## PP_5319 Lipoprotein, Pseudomonas putida

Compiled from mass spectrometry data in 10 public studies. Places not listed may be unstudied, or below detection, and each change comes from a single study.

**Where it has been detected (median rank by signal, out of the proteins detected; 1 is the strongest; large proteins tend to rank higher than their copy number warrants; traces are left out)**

cultured cells  #890 of 2100 (9 studies, middle half 770 to 1000)

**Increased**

fleQ deletion vs parent strain [engineered Pseudomonas putida KT2440 strain 2162 cells]: quantified only in fleQ deletion (n=4)
gacA deletion vs parent strain [engineered Pseudomonas putida KT2440 strain 2162 cells]: quantified only in gacA deletion (n=4)
24 h vs 8 h in tubes [Pseudomonas putida KT2440 engineered strain 2595]: 2.4x (n=3)

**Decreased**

L-malate added to D-alanine vs D-alanine alone [engineered Pseudomonas putida KT2440 strain grown in M9 minimal medium]: 3.9x (n=3)
p-coumarate added to D-alanine and L-malate vs D-alanine and L-malate alone [engineered Pseudomonas putida KT2440 strain grown in M9 minimal medium]: 5.9x (n=3)
0.2 mM NaF vs no NaF in crcB deletion [Pseudomonas putida KT2440 cells in early exponential growth]: 1.5x (n=3)
0.5 uM PQQ vs DMSO, start-phase culture [Pseudomonas putida KT2440 cells]: 2.8x (n=4)
50 uM PQQ vs DMSO, start-phase culture [Pseudomonas putida KT2440 cells]: 3.6x (n=4)